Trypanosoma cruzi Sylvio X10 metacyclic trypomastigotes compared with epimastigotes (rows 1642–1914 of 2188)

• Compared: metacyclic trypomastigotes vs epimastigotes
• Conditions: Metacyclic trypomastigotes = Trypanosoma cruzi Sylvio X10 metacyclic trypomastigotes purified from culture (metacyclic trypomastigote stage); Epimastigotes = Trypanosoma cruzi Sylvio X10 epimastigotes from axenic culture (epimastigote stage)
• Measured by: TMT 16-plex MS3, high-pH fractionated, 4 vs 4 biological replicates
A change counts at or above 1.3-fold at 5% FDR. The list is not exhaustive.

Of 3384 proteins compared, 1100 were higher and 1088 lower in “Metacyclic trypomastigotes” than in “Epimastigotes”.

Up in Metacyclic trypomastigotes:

| Gene name | Description | Fold | Same direction in |
| --- | --- | --- | --- |
| C3747_11g389 | Putative mitochondrial carrier protein | 1.7× | 4/4 |
| TCDM_12384 | Retrotransposon hot spot (RHS) protein | 1.7× | 4/4 |
| TCDM_01307 | Asparagine synthetase a | 1.7× | 4/4 |
| C3747_60g154 | Coiled-coil domain-containing protein 40 | 1.7× | 4/4 |
| MOQ_002747 | Transmembrane protein | 1.7× | 4/4 |
| Tc00.1047053509627.40 | Uncharacterized protein | 1.7× | 4/4 |
| C4B63_2g22 | Nucleoporin | 1.7× | 4/4 |
| MOQ_000964 | FYVE-type domain-containing protein | 1.7× | 4/4 |
| Tc00.1047053504147.160 | ADP-ribosylation factor-like protein, putative | 1.7× | 4/4 |
| C4B63_7g396 | Uncharacterized protein | 1.7× | 4/4 |
| C4B63_102g74 | Putative intraflagellar transport protein 172 | 1.7× | 4/4 |
| C4B63_23g218 | Uncharacterized protein | 1.7× | 4/4 |
| C3747_28g332 | Uncharacterized protein | 1.7× | 4/4 |
| TCDM_03483 | Flagellum targeting protein kharon1 | 1.7× | 4/4 |
| C4B63_4g170 | Abnormal spindle-like microcephaly-associated protein ASH domain-containing protein | 1.7× | 4/4 |
| C4B63_31g447c | Putative ADG1-like protein | 1.7× | 4/4 |
| C4B63_32g213 | Uncharacterized protein | 1.7× | 4/4 |
| Tc00.1047053505931.40 | Histone H3, putative | 1.7× | 4/4 |
| C3747_93g51 | Cytochrome oxidase subunit VII | 1.7× | 4/4 |
| C4B63_10g402 | Succinate dehydrogenase flavoprotein subunit | 1.7× | 4/4 |
| TCDM_08090 | ATP synthase subunit beta | 1.7× | 4/4 |
| C4B63_4g64 | ADP/ATP translocase | 1.7× | 4/4 |
| Tc00.1047053509331.74 | Uncharacterized protein | 1.7× | 4/4 |
| C4B63_224g23 | Putative metacaspase | 1.7× | 4/4 |
| C4B63_93g71 | Putative soluble N-ethylmaleimide sensitive factor (NSF) attachment protein | 1.7× | 4/4 |
| C3747_137g71 | Serine/threonine-protein phosphatase | 1.7× | 4/4 |
| C4B63_24g202 | Flagellar attachment zone protein 1 conserved domain-containing protein | 1.7× | 4/4 |
| C4B63_51g96 | Uncharacterized protein | 1.7× | 4/4 |
| C4B63_8g509 | Cilia- and flagella-associated protein 61 N-terminal domain-containing protein | 1.7× | 4/4 |
| TCDM_08209 | Uncharacterized protein | 1.6× | 4/4 |
| Tc00.1047053508503.100 | Uncharacterized protein | 1.6× | 4/4 |
| C3747_60g123 | adenylate kinase | 1.6× | 4/4 |
| TCDM_01610 | Phosphoglycerate mutase | 1.6× | 4/4 |
| TCDM_08690 | Adenylosuccinate synthetase | 1.6× | 4/4 |
| C4B63_14g62 | Putative kinetoplast DNA-associated protein | 1.6× | 4/4 |
| C3747_14g197 | START domain-containing protein | 1.6× | 4/4 |
| MOQ_000479 | inositol-polyphosphate 5-phosphatase | 1.6× | 4/4 |
| C4B63_271g10 | Hook complex protein, conserved | 1.6× | 4/4 |
| TCDM_04595 | Carbonic anhydrase-like protein | 1.6× | 4/4 |
| C4B63_23g188 | Putative kinesin | 1.6× | 4/4 |
| C3747_140g67 | RRM domain-containing protein | 1.6× | 4/4 |
| C3747_113g88 | Leucine-rich repeat, ribonuclease inhibitor subtype domain-containing protein | 1.6× | 4/4 |
| C4B63_18g153 | T-complex protein 11 | 1.6× | 4/4 |
| Tc00.1047053506977.90 | Proteasome regulatory non-ATPase subunit 5, putative | 1.6× | 4/4 |
| Tc00.1047053503577.20 | U2 splicing auxiliary factor, putative | 1.6× | 4/4 |
| C4B63_339g7 | N(6)-L-threonylcarbamoyladenine synthase | 1.6× | 4/4 |
| C4B63_81g63 | Glyceraldehyde-3-phosphate dehydrogenase | 1.6× | 4/4 |
| Tc00.1047053506475.40 | MORN repeat-containing protein | 1.6× | 4/4 |
| C4B63_241g7 | Putative ribonuclease inhibitor-like protein | 1.6× | 4/4 |
| C3747_329g19 | Choline/carnitine acyltransferase domain-containing protein | 1.6× | 4/4 |
| C3747_12g40 | AMMECR1 domain-containing protein | 1.6× | 4/4 |
| TCDM_14134 | Anamorsin C-terminal domain-containing protein | 1.6× | 4/4 |
| C3747_33g237 | CDC16 | 1.6× | 4/4 |
| TCDM_06297 | Transmembrane 9 superfamily member | 1.6× | 4/4 |
| Tc00.1047053503983.20 | Dihydroxyacetone kinase 1-like, putative | 1.6× | 4/4 |
| TCDM_05985 | Nucleoporin | 1.6× | 4/4 |
| C4B63_14g241 | Trypanothione reductase | 1.6× | 4/4 |
| C4B63_4g432 | Putative intraflagellar transport protein 80 | 1.6× | 4/4 |
| TCDM_11062 | Chaperone DNAJ protein | 1.6× | 4/4 |
| C4B63_20g19 | Uncharacterized protein | 1.6× | 4/4 |
| C4B63_83g85 | Phospholipase B-like | 1.6× | 4/4 |
| C4B63_19g271 | Uncharacterized protein | 1.6× | 4/4 |
| Tc00.1047053509231.23 | Uncharacterized protein | 1.6× | 4/4 |
| TCDM_09596 | Calpain catalytic domain-containing protein | 1.6× | 4/4 |
| C4B63_47g31 | adenylate kinase | 1.6× | 4/4 |
| TCDM_05301 | AN1-type domain-containing protein | 1.6× | 4/4 |
| C3747_10g289 | Calmodulin | 1.6× | 4/4 |
| CALA2 | Calmodulin | 1.6× | 4/4 |
| Gpi | Glucose-6-phosphate isomerase | 1.6× | 4/4 |
| TCDM_07637 | Carbohydrate-binding/sugar hydrolysis domain-containing protein | 1.6× | 4/4 |
| C3747_108g91 | Putative heat shock protein 70 | 1.6× | 4/4 |
| C3747_71g797c | Heat shock factor binding protein 1 | 1.6× | 4/4 |
| ECC02_006224 | Sialidase domain-containing protein | 1.6× | 4/4 |
| TCDM_08151 | Uncharacterized protein | 1.6× | 4/4 |
| Tc00.1047053503703.40 | Uncharacterized protein | 1.6× | 4/4 |
| TCDM_03631 | NADH-dependent fumarate reductase | 1.6× | 4/4 |
| Tc00.1047053510043.59 | Uncharacterized protein | 1.6× | 4/4 |
| AdK5 | Adenylate kinase 5 | 1.6× | 4/4 |
| TCDM_00500 | t-SNARE coiled-coil homology domain-containing protein | 1.6× | 4/4 |
| TCDM_06362 | F5/8 type C domain-containing protein | 1.6× | 4/4 |
| C4B63_37g401 | Putative retrotransposon hot spot protein (RHS,) | 1.6× | 4/4 |
| C3747_7g136 | Zinc-finger of a C2HC-type | 1.6× | 4/4 |
| C3747_44g138 | inositol-polyphosphate 5-phosphatase | 1.6× | 4/4 |
| TCDM_08397 | Uncharacterized protein | 1.6× | 4/4 |
| TCDM_00420 | Protein transport protein Sec13 | 1.6× | 4/4 |
| C4B63_87g15 | Putative Golgi/lysosome glycoprotein 1 | 1.6× | 4/4 |
| C4B63_23g208 | Putative RNA polymerase-associated protein CTR9 | 1.6× | 4/4 |
| C4B63_38g167 | Putative spermidine synthase | 1.6× | 4/4 |
| TCDM_02008 | ABC transporter | 1.6× | 4/4 |
| TCDM_00967 | Cytochrome c oxidase assembly factor | 1.6× | 4/4 |
| C4B63_57g113 | Glutathione gamma-glutamylcysteinyltransferase | 1.6× | 4/4 |
| Tc00.1047053455721.9 | Cytochrome c oxidase subunit 10, putative | 1.6× | 4/4 |
| TCDM_01574 | Nucleoporin | 1.6× | 4/4 |
| TCDM_01806 | Uncharacterized protein | 1.6× | 4/4 |
| MOQ_003467 | Uncharacterized protein | 1.6× | 4/4 |
| TCDM_03084 | Inositol-1-monophosphatase | 1.6× | 4/4 |
| TCDM_00143 | Uncharacterized protein | 1.6× | 4/4 |
| C4B63_150g36 | Putative membrane-bound acid phosphatase 2 | 1.6× | 4/4 |
| C4B63_122g4 | Metal-dependent protein hydrolase | 1.6× | 4/4 |
| C3747_33g87 | Centrin-3 | 1.6× | 4/4 |
| C4B63_26g230 | Putative cation transporter | 1.6× | 4/4 |
| C4B63_94g89 | Putative trans-sialidase, Group II | 1.6× | 4/4 |
| C3747_70g574c | Uncharacterized protein | 1.5× | 4/4 |
| ECC02_010820 | Sialidase domain-containing protein | 1.5× | 4/4 |
| C4B63_27g211 | Uncharacterized protein | 1.5× | 4/4 |
| MOQ_003806 | Ubiquinol-cytochrome c reductase subunit 7 | 1.5× | 4/4 |
| C4B63_18g171 | Putative ATP synthase, epsilon chain | 1.5× | 4/4 |
| C4B63_35g99 | Flagellar calcium-binding 24 kDa protein | 1.5× | 4/4 |
| C4B63_22g312 | Phosphoglycerate kinase | 1.5× | 4/4 |
| Tc00.1047053510897.6 | Dynein light chain | 1.5× | 4/4 |
| TCDM_00773 | RNA helicase | 1.5× | 4/4 |
| Tc00.1047053509455.80 | GTP-binding nuclear protein | 1.5× | 4/4 |
| C4B63_242g1 | Zinc finger LSD1-type domain-containing protein | 1.5× | 4/4 |
| TCDM_02529 | Rab-GAP TBC domain-containing protein | 1.5× | 4/4 |
| C3747_161g23 | Rhodanese domain-containing protein | 1.5× | 4/4 |
| C4B63_9g1532c | Transmembrane protein | 1.5× | 4/4 |
| TCDM_10094 | Nucleoporin NSP1-like C-terminal domain-containing protein | 1.5× | 4/4 |
| TCDM_07381 | Coatomer subunit beta' | 1.5× | 4/4 |
| C4B63_9g456 | Putative AMP deaminase | 1.5× | 4/4 |
| C4B63_24g218 | PQ loop repeat protein | 1.5× | 4/4 |
| MOQ_004191 | Proteasome regulatory non-ATPase subunit 3, putative | 1.5× | 4/4 |
| C4B63_2g455 | Putative Cytoplasmic dynein 2 heavy chain (DYNC2H1) | 1.5× | 4/4 |
| C3747_276g17 | Putative proteasome alpha 7 subunit | 1.5× | 4/4 |
| C4B63_69g27 | Putative 35 kDa cyclophilin | 1.5× | 4/4 |
| TCDM_01548 | Aminopeptidase | 1.5× | 4/4 |
| C4B63_19g723c | Protein G4 | 1.5× | 4/4 |
| C4B63_26g257 | thioredoxin-dependent peroxiredoxin | 1.5× | 4/4 |
| C3747_4g703 | Glutathione peroxidase | 1.5× | 4/4 |
| C4B63_18g305 | Putative ADP-ribosylation factor-like protein | 1.5× | 4/4 |
| TCDM_03362 | Importin 1 | 1.5× | 4/4 |
| C3747_110g88 | D-aminoacyl-tRNA deacylase | 1.5× | 4/4 |
| ECC02_012267 | Glyceraldehyde 3-phosphate dehydrogenase NAD(P) binding domain-containing protein | 1.5× | 4/4 |
| Tc00.1047053507209.10 | Small nuclear ribonucleoprotein protein, putative | 1.5× | 4/4 |
| TCDM_00644 | RRM domain-containing protein | 1.5× | 4/4 |
| Tc00.1047053511025.10 | Cytoplasmic dynein 2 light intermediate chain 1 | 1.5× | 4/4 |
| TCDM_04657 | Mitochondrial processing peptidase alpha subunit | 1.5× | 4/4 |
| Tc00.1047053504147.330 | Nucleoporin | 1.5× | 4/4 |

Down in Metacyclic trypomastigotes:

| Gene name | Protein | Fold | Same direction in |
| --- | --- | --- | --- |
| C4B63_83g64 | Cytochrome b5 heme-binding domain-containing protein | 1.6× | 4/4 |
| C4B63_32g272 | RRM domain-containing protein | 1.6× | 4/4 |
| TCDM_07200 | Transcription elongation factor-like protein | 1.6× | 4/4 |
| C4B63_43g125 | Putative centromere/microtubule binding protein cbf5 | 1.6× | 4/4 |
| C3747_99g150 | Putative 2-aminoethylphosphonate:pyruvateaminotransferase-likeprotein,putative | 1.6× | 4/4 |
| TCDM_04587 | DNA repair protein RAD50 | 1.6× | 4/4 |
| TCDM_06595 | Tyrosine aminotransferase | 1.6× | 4/4 |
| C4B63_42g240 | Serine peptidase | 1.6× | 4/4 |
| C3747_9g407 | Putative eukaryotic peptide chain release factor subunit 1 | 1.6× | 4/4 |
| C3747_68g151 | Putative chaperone DNAJ protein | 1.6× | 4/4 |
| MOQ_007276 | Septum formation inhibitor, Maf-like protein, putative | 1.6× | 4/4 |
| TCDM_02525 | Pyrroline-5-carboxylate reductase | 1.6× | 4/4 |
| C4B63_116g22 | C3H1-type domain-containing protein | 1.6× | 4/4 |
| C4B63_16g319 | Uncharacterized protein | 1.6× | 4/4 |
| C3747_28g90 | Putative heat shock 70 kDa protein, mitochondrial | 1.6× | 4/4 |
| C4B63_32g260 | B30.2/SPRY domain-containing protein | 1.6× | 4/4 |
| C4B63_28g39 | Ankyrin/TPR repeat protein | 1.6× | 4/4 |
| C3747_4g713 | Uncharacterized protein | 1.6× | 4/4 |
| TCDM_00103 | Retrotransposon hot spot (RHS) protein | 1.6× | 4/4 |
| MOQ_007661 | Phospholipid/glycerol acyltransferase domain-containing protein | 1.6× | 4/4 |
| TCDM_04357 | Translation initiation factor | 1.6× | 4/4 |
| C4B63_122g18 | Putative acyl-CoA binding protein | 1.6× | 4/4 |
| TCDM_01472 | RING-type domain-containing protein | 1.6× | 4/4 |
| C4B63_51g842c | DNA/RNA-binding protein Alba-like domain-containing protein | 1.6× | 4/4 |
| TCDM_05635 | Uncharacterized protein | 1.6× | 4/4 |
| C3747_88g53 | Putative heat shock protein DNAJ | 1.6× | 4/4 |
| C4B63_2g732 | Uncharacterized protein | 1.6× | 4/4 |
| Tc00.1047053506739.50 | Heat shock protein HslVU, ATPase subunit HslU, putative | 1.6× | 4/4 |
| TCDM_06094 | Uncharacterized protein | 1.6× | 4/4 |
| TCDM_06371 | Mitochondrial DEAD box protein | 1.6× | 4/4 |
| TCDM_06695 | DUF3456 domain-containing protein | 1.6× | 4/4 |
| TCDM_03179 | TATA-binding protein interacting (TIP20) domain-containing protein | 1.6× | 4/4 |
| Tc00.1047053507077.50 | Double-stranded DNA-binding domain containing protein | 1.6× | 4/4 |
| TCDM_13796 | Transcription initiation protein | 1.6× | 4/4 |
| Tc00.1047053508827.100 | Splicing factor 3B subunit 1, putative | 1.6× | 4/4 |
| C4B63_20g158 | Putative mitochondrial RNA binding protein | 1.6× | 4/4 |
| C4B63_28g101 | Signal recognition particle 54 kDa protein | 1.6× | 4/4 |
| C3747_105g771c | Putative 40S ribosomal protein S33 | 1.6× | 4/4 |
| C4B63_13g157 | Putative elongation factor 2 | 1.6× | 4/4 |
| TCDM_07237 | PFU domain-containing protein | 1.6× | 4/4 |
| TCDM_04036 | Uncharacterized protein | 1.6× | 4/4 |
| TCDM_04784 | RNA helicase | 1.6× | 4/4 |
| TCDM_07590 | Eukaryotic translation initiation factor 3 subunit I | 1.6× | 4/4 |
| C4B63_18g230 | Uncharacterized protein | 1.5× | 4/4 |
| C4B63_28g179 | C2H2-type domain-containing protein | 1.5× | 4/4 |
| C3747_172g58 | SKP1-like protein | 1.5× | 4/4 |
| C4B63_19g83 | Regulatory-associated protein of TOR1 | 1.5× | 4/4 |
| C4B63_14g92 | Saposin B-type domain-containing protein | 1.5× | 4/4 |
| C4B63_4g383 | Diphosphomevalonate decarboxylase | 1.5× | 4/4 |
| C3747_7g337 | Protein kinase domain-containing protein | 1.5× | 4/4 |
| TCDM_05440 | Protein kinase | 1.5× | 4/4 |
| C4B63_46g11 | T-complex protein 1 subunit zeta | 1.5× | 4/4 |
| C4B63_281g8 | Translation initiation factor eIF2B subunit delta | 1.5× | 4/4 |
| C4B63_4g533 | RING-type domain-containing protein | 1.5× | 4/4 |
| C4B63_10g140 | Putative COPII coat assembly protein sec16 | 1.5× | 4/4 |
| TCDM_02809 | Ubiquitin-like domain-containing protein | 1.5× | 4/4 |
| ECC02_006148 | Uncharacterized protein | 1.5× | 4/4 |
| Tc00.1047053508973.50 | Probable eukaryotic initiation factor 4A | 1.5× | 4/4 |
| TCDM_03530 | PSP1 C-terminal domain-containing protein | 1.5× | 4/4 |
| Tc00.1047053511289.59 | HTH cro/C1-type domain-containing protein | 1.5× | 4/4 |
| C4B63_11g45 | Metallocarboxypeptidase 1 | 1.5× | 4/4 |
| TCDM_06415 | Leucine-rich repeat protein (LRRP) | 1.5× | 4/4 |
| C4B63_8g47 | Putative telomerase component | 1.5× | 4/4 |
| C4B63_25g254 | Uncharacterized protein | 1.5× | 4/4 |
| C4B63_4g560 | Putative cation transporter | 1.5× | 4/4 |
| Tc00.1047053504867.40 | Acetyltransferase, putative | 1.5× | 4/4 |
| C3747_19g72 | Kinetoplast DNA-associated protein | 1.5× | 4/4 |
| C4B63_167g34 | Putative retrotransposon hot spot (RHS) protein | 1.5× | 4/4 |
| C4B63_32g268 | Putative lysophospholipase | 1.5× | 4/4 |
| C4B63_2g214 | Uncharacterized protein | 1.5× | 4/4 |
| Tc00.1047053506301.20 | Golgi reassembly stacking protein (GRASP homologue), putative | 1.5× | 4/4 |
| C4B63_7g380 | non-specific serine/threonine protein kinase | 1.5× | 4/4 |
| Tc00.1047053510911.50 | Glycine cleavage system P protein | 1.5× | 4/4 |
| C4B63_31g109 | Putative ribose-phosphate pyrophosphokinase | 1.5× | 4/4 |
| C4B63_21g255 | Nucleolar protein 56 | 1.5× | 4/4 |
| C4B63_2g50 | Putative RNA-binding protein | 1.5× | 4/4 |
| TCDM_04552 | Ribonucleoside-diphosphate reductase | 1.5× | 4/4 |
| Tc00.1047053507547.40 | Enoyl-CoA hydratase/Enoyl-CoA isomerase/3-hydroxyacyl-CoA dehydrogenase, putative | 1.5× | 4/4 |
| Tc00.1047053510817.60 | Lysine decarboxylase-like protein | 1.5× | 4/4 |
| C4B63_49g65 | Putative farnesyl pyrophosphate synthase | 1.5× | 4/4 |
| C4B63_354g9 | Putative ribosomal P protein AGP2beta-1 | 1.5× | 4/4 |
| Tc00.1047053509109.120 | Protein tyrosine phosphatase, putative | 1.5× | 4/4 |
| MOQ_005620 | Major vault protein | 1.5× | 4/4 |
| TCDM_06780 | Enriched in surface-labeled proteome protein 15 | 1.5× | 4/4 |
| TCDM_03229 | Cilia- and flagella-associated protein 36 | 1.5× | 4/4 |
| C3747_1g766 | Serine aminopeptidase S33 domain-containing protein | 1.5× | 4/4 |
| ECC02_008852 | Aminotransferase class I/classII domain-containing protein | 1.5× | 4/4 |
| C4B63_30g212 | Uncharacterized protein | 1.5× | 4/4 |
| C4B63_26g214 | Putative nucleolar RNA binding protein | 1.5× | 4/4 |
| Tc00.1047053506661.150 | Nascent polypeptide-associated complex subunit alpha-like UBA domain-containing protein | 1.5× | 4/4 |
| TCDM_00673 | Uncharacterized protein | 1.5× | 4/4 |
| C3747_48g83 | leucine--tRNA ligase | 1.5× | 4/4 |
| TCDM_07304 | Uracil phosphoribosyltransferase | 1.5× | 4/4 |
| C3747_35g154 | Nuclear migration protein nudC | 1.5× | 4/4 |
| Tc00.1047053511281.59 | Signal recognition particle subunit SRP19 | 1.5× | 4/4 |
| C3747_91g74 | Putative RNA editing complex protein | 1.5× | 4/4 |
| TCDM_05967 | Histidine ammonia-lyase | 1.5× | 4/4 |
| C4B63_42g63 | Adenosine kinase | 1.5× | 4/4 |
| C4B63_93g75 | CHORD domain-containing protein | 1.5× | 4/4 |
| TCDM_04319 | Uncharacterized protein | 1.5× | 4/4 |
| C3747_264g14 | Putative ABC transporter | 1.5× | 4/4 |
| C3747_45g247 | J domain-containing protein | 1.5× | 4/4 |
| C3747_193g74 | Putative ABC transporter | 1.5× | 4/4 |
| Tc00.1047053506943.130 | Uncharacterized protein | 1.5× | 4/4 |
| Tc00.1047053503697.70 | Uncharacterized protein | 1.5× | 4/4 |
| TCDM_10529 | 3,2-trans-enoyl-CoA isomerase | 1.5× | 4/4 |
| C4B63_19g186 | TATA-binding protein interacting (TIP20) domain-containing protein | 1.5× | 4/4 |
| C3747_40g133 | Small ribosomal subunit protein uS5 C-terminal domain-containing protein | 1.5× | 4/4 |
| C4B63_57g98 | Succinate--CoA ligase | 1.5× | 4/4 |
| C3747_148g66 | Double RNA binding domain protein 3 | 1.5× | 4/4 |
| C3747_85g180 | Putative signal recognition particle | 1.5× | 4/4 |
| C4B63_83g84 | Uncharacterized protein | 1.5× | 4/4 |
| C4B63_26g266 | Ubiquitin-like modifier-activating enzyme 5 | 1.5× | 4/4 |
| C4B63_18g295 | Uncharacterized protein | 1.5× | 4/4 |
| C4B63_189g31 | Putative peroxin 12 | 1.5× | 4/4 |
| TCDM_02151 | Chaperonin HSP60/CNP60 | 1.5× | 4/4 |
| MOQ_005116 | RING-type E3 ubiquitin transferase (cysteine targeting) | 1.5× | 4/4 |
| TCDM_06823 | SEP domain-containing protein | 1.5× | 4/4 |
| C4B63_4g200 | Uncharacterized protein | 1.5× | 4/4 |
| TCDM_04728 | Thioredoxin | 1.5× | 4/4 |
| TCDM_02777 | Regulatory subunit of protein kinase a-like protein | 1.5× | 4/4 |
| TCDM_01226 | SET domain-containing protein | 1.5× | 4/4 |
| C3747_2g300 | Putative mitochondrial carrier protein | 1.5× | 4/4 |
| Tc00.1047053508785.10 | Metaxin glutathione S-transferase domain-containing protein | 1.5× | 4/4 |
| TCDM_12876 | Kinesin | 1.5× | 4/4 |
| TCDM_04464 | RNA guanylyltransferase | 1.5× | 4/4 |
| TCDM_05149 | Transmembrane protein | 1.5× | 4/4 |
| C3747_10g228 | Zinc finger, MYND-type containing 10 | 1.5× | 4/4 |
| TCDM_09354 | DNA-directed RNA polymerase III subunit RPC3 | 1.5× | 4/4 |
| TCDM_04541 | Serine-threonine kinase receptor-associated protein | 1.5× | 4/4 |
| TCDM_08492 | BRCT domain-containing protein | 1.5× | 4/4 |
| C4B63_147g165c | Putative ribosomal protein L38 | 1.5× | 4/4 |
| TCDM_01515 | dTDP-glucose 4,6-dehydratase | 1.5× | 4/4 |
| ECC02_006460 | RRM domain-containing protein | 1.5× | 4/4 |
| MOQ_004963 | proline--tRNA ligase | 1.5× | 4/4 |
| C4B63_89g48 | Mitochondrial RNA binding complex 1 subunit | 1.5× | 4/4 |